# Probable pre-mRNA-splicing factor ATP-dependent RNA helicase DEAH3 (At2g47250) in Arabidopsis thaliana [O22899]

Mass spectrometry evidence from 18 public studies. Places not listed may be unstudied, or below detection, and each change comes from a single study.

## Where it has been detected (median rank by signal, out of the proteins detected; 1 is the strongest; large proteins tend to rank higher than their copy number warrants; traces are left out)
* seed [#2800 of 7800 (1 study)]
* seedling [#2600 of 4700 (7 studies, 1600 to 3900)]
* root [#3300 of 7100 (4 studies, 2400 to 3600)]
* shoot [#3000 of 6000 (3 studies, 2000 to 4200)]
* whole plant [#2800 of 4800 (4 studies, 2300 to 2800)]
* leaf [#2800 of 4300 (1 study)]

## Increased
* phosphate vs phosphate-starved — Arabidopsis thaliana suspension cell cultures — 2.3-fold (n=4)
* phosphate vs phosphite — Arabidopsis thaliana suspension cell cultures — 1.7-fold (n=4)
* 300 mM mannitol vs control, 24 h — roots of Arabidopsis thaliana Col-0 seedlings — 2.3-fold (n=4)

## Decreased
* carbon starvation vs control with carbon — Arabidopsis thaliana Col-0 plants — 3.5-fold (n=4)
* carbon starvation vs control with carbon, in atg5 knockout — Arabidopsis thaliana plants — 1.6-fold (n=4)
* carbon starvation vs control with carbon, in atg7 knockout — Arabidopsis thaliana plants — 2-fold (n=4)